# Staphylococcus aureus SAUSA300_1258 (Tautomerase)

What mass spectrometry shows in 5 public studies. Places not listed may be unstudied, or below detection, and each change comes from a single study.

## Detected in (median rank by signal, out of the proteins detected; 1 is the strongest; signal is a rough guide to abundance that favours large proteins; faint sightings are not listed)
* cultured cells — rank 860 of 1700 (4 studies, 12 to 1300)

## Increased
* secreted proteins (TCA-precipitated culture supernatant) of Staphylococcus aureus USA300 LAC grown in TSB for 15 h | xdrA mutant vs wild type, stationary phase (15 h) | quantified only in xdrA 15 h (n=3)
* cells of Staphylococcus aureus USA300 LAC grown in TSB | 16 h vs 3 h of growth | 2.2x (n=4)
* secreted proteins from Staphylococcus aureus USA300 LAC cultures grown in TSB | 16 h vs 3 h of growth | 4x (n=4)

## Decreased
* Staphylococcus aureus JE2 (MRSA) cultures grown on agar | growth on bovine serum vs growth on BHI | 2.7x (n=5)
* Staphylococcus aureus JE2 (MRSA) cultures grown on agar | growth in milk vs growth on BHI | 4x (n=5)